**Cobalamin supplementation and the proteome of the rumen bacterium Xylanibacter ruminicola KHP1**

Xylanibacter ruminicola produces propionate in a cobalamin-dependent manner, because the succinate pathway needs the cobalamin-dependent enzyme methylmalonyl-CoA mutase to convert succinyl-CoA to methylmalonyl-CoA. Strain KHP1 was grown anaerobically in a defined medium with or without 50 µg/L cyanocobalamin and harvested in late log phase. Contrary to the expectation that cobalamin switches on the pathway, the other pathway enzymes were present regardless of cobalamin, so the cobalamin dependence appears to act mainly after translation. Many bacteria sense cobalamin through riboswitches that switch off genes for its synthesis and uptake when it is plentiful.

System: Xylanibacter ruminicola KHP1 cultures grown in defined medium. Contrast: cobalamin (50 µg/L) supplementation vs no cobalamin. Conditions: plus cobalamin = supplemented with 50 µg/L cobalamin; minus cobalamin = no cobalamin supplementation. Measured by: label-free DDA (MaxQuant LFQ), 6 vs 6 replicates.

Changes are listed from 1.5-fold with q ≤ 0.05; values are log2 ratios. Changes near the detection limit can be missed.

Of 1384 proteins compared, 21 were higher and 9 lower in “plus cobalamin” than in “minus cobalamin”.

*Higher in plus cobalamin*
gene_or_accession	protein_name	log2_fold_change
QVJ80162.1	glycine cleavage system protein GcvH	+1.7
QVJ80503.1	methylmalonyl-CoA mutase small subunit	+1.7
QVJ80504.1	methylmalonyl-CoA mutase	+1.6
QVJ80265.1	hypothetical protein J4031_11275	+1.4
QVJ82064.1	amidohydrolase	+1.0
QVJ81369.1	DUF4982 domain-containing protein	+1.0
QVJ82254.1	histidine-type phosphatase	+0.9
QVJ80161.1	glycine cleavage system aminomethyltransferase GcvT	+0.9
QVJ80012.1	DUF4369 domain-containing protein	+0.8
QVJ80164.1	aminomethyl-transferring glycine dehydrogenase subunit GcvPB	+0.8
QVJ80163.1	aminomethyl-transferring glycine dehydrogenase subunit GcvPA	+0.7
QVJ80485.1	glycosyltransferase family 4 protein	+0.7
QVJ79868.1	N-acetylmuramic acid 6-phosphate etherase	+0.7
QVJ79637.1	9-O-acetylesterase	+0.7
QVJ80232.1	DJ-1/PfpI family protein	+0.6
QVJ82052.1	histidine-type phosphatase	+0.6
QVJ82297.1	glycoside hydrolase 43 family protein	+0.6
QVJ80018.1	alpha/beta hydrolase fold domain-containing protein	+0.6
QVJ80354.1	DUF5110 domain-containing protein	+0.6
QVJ82131.1	transporter substrate-binding domain-containing protein	+0.6
QVJ81372.1	D-2-hydroxyacid dehydrogenase	+0.6

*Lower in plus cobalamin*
gene_or_accession	description	log2_fold_change
QVJ81054.1	sirohydrochlorin cobaltochelatase	-7.6
QVJ82096.1	O-acetylhomoserine aminocarboxypropyltransferase/cysteine synthase	-3.3
QVJ79760.1	DUF4465 domain-containing protein	-2.7
QVJ82080.1	response regulator transcription factor	-1.1
QVJ82095.1	cysteine synthase A	-1.1
QVJ79999.1	50S ribosomal protein L34	-1.0
QVJ81384.1	DUF2807 domain-containing protein	-0.7

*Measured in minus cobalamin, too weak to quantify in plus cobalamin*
gene_or_accession	protein	replicates_detected
QVJ81053.1	TonB-dependent receptor	6/6
QVJ81056.1	precorrin-3B C(17)-methyltransferase	6/6

Both subunits of methylmalonyl-CoA mutase rise about three-fold with cobalamin. Four glycine cleavage system proteins (GcvH, GcvT, GcvPA and GcvPB) also rise, by about 1.6 to 3.3-fold. The strongest decreases fall on cobalamin biosynthesis and uptake, namely sirohydrochlorin cobaltochelatase, precorrin-3B C17-methyltransferase and a TonB-dependent receptor, the last two not detected in supplemented cultures. This pattern fits feedback repression of the strain's own corrin synthesis and transport once external cobalamin is available.